MHP1, MAP-homologous protein 1 in Saccharomyces cerevisiae

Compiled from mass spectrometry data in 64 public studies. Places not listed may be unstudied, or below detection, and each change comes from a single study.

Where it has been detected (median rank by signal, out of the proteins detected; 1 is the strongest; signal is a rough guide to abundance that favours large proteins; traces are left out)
* colonies — rank 960 of 2500 (1 study)
* cultured cells — rank 1600 of 3500 (50 studies, middle half 1300 to 1900)

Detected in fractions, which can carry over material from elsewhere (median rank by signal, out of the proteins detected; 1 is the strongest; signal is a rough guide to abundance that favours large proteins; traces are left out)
* cultured cells, vacuoles — rank 440 of 2000 (3 studies, 310 to 460)
* cultured cells, crude membranes — rank 640 of 3500 (1 study)
* cultured cells, soluble fraction — rank 530 of 1800 (1 study)
* cultured cells, nucleus — rank 860 of 3400 (1 study)
* cultured cells, chromatin — rank 1100 of 4000 (1 study)

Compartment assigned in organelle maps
* cytosol — yeast cells

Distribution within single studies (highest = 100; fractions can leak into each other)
* fractions of cultured cells: 30 kDa filter retentate 100, 50 kDa filter retentate 82, 100 kDa filter retentate 40

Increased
* wild-type Saccharomyces cerevisiae cells grown in SCD medium; tunicamycin (4 h) vs untreated: 2.5-fold (n=4)
* wild-type Saccharomyces cerevisiae cells grown in SCD medium; tunicamycin (4 h) vs untreated, in rpn4 deletion cells: 1.7-fold (n=4)
* whole-cell homogenate of Saccharomyces cerevisiae (strain SSY122) cells grown in SCD medium; 8 mM DTT (2 h) vs untreated: 2-fold (n=3)
* whole-cell homogenate of Saccharomyces cerevisiae (strain SSY122) cells grown in SCD medium; 2 ug/ml tunicamycin (3 h) vs untreated: 2-fold (n=3)
* Saccharomyces cerevisiae cells; ethanol vs glucose as carbon source, wild type: 2-fold (n=4)
* haploid Saccharomyces cerevisiae cells grown in SCD medium; prior heat shock vs no heat shock, 20 h glucose starvation: 1.5-fold (n=4)

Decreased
* soluble fraction of Saccharomyces cerevisiae cultures; 46 °C for 30 min vs 25 °C: 2-fold (n=3)
* Saccharomyces cerevisiae anchor-away strain cells; Hsf1 depletion with Msn2/Msn4 deletion vs control strain, at 37 °C for 30 min: 1.7-fold (n=3)
* Saccharomyces cerevisiae cells; 2 h recovery vs YPE growth, wild type: 1.5-fold (n=3)
* Saccharomyces cerevisiae BY4741 rrp6 deletion cells vs Saccharomyces cerevisiae BY4741 wild-type cells; rrp6 deletion vs wild type, both naive: 1.7-fold (n=4)
* Saccharomyces cerevisiae homogenic eIF4G1-only strain cells grown in SCD medium; H2O2 (0.4 mM, 1 h) vs unstressed, eIF4G1-only strain: 1.6-fold (n=4)

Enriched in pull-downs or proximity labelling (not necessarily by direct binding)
* streptavidin pull-downs from Saccharomyces cerevisiae cells overexpressing Pex3 under the TEF1 promoter, grown in YPAD with biotin; Pex3-TurboID pull-down vs control without TurboID, both with 100 µM biotin for 3 h: quantified only in Pex3-TurboID (n=3)
* pull-downs from Saccharomyces cerevisiae cell lysates; microcystin-LR beads (rapamycin-treated cells) vs empty beads: 2.2-fold (n=3)
* pull-downs from Saccharomyces cerevisiae cell lysates; microcystin-LR beads (exponentially growing cells) vs empty beads: 2.5-fold (n=3)

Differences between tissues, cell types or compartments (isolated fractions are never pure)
* Saccharomyces cerevisiae cells expressing Elo3 bait grown in SCD complete medium; Elo3-isolated ER membranes vs whole cell lysate: 1.3-fold higher (n=3)
* Saccharomyces cerevisiae cells expressing Rtn1 bait grown in SCD complete medium; Rtn1-isolated ER membranes vs whole cell lysate: 1.3-fold higher (n=3)

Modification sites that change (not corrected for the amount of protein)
* S1201 phosphorylation (P43638): Saccharomyces cerevisiae cells grown in synthetic dextrose complete medium; rapamycin for 1 h vs untreated, in npr1 deletion cells: 1.9-fold lower (n=3)
* S1332 phosphorylation (P43638): Saccharomyces cerevisiae BY4741 cells; starvation vs exponential growth: 3.3-fold higher (n=2)
* S174 and/or S176 phosphorylation (P43638): Saccharomyces cerevisiae cells grown in SD medium; heat shock vs exponential growth, both untreated: 4.2-fold lower (n=3)
* S176 phosphorylation (P43638): Saccharomyces cerevisiae wild-type cells grown in synthetic dextrose complete medium; nitrogen starvation vs exponential growth, wild type: 6.7-fold lower (n=6)
* S309 phosphorylation (P43638): Saccharomyces cerevisiae cells grown in SD medium; 8 days of starvation vs exponential growth, both untreated: 3-fold lower (n=3)
* S590 phosphorylation (P43638): Saccharomyces cerevisiae wild-type cells grown in synthetic dextrose complete medium; nitrogen starvation vs exponential growth, wild type: 5.3-fold lower (n=6)
* S81 and/or S85 phosphorylation (P43638): Saccharomyces cerevisiae BY4741 cells; starvation vs exponential growth: 2.4-fold higher (n=2)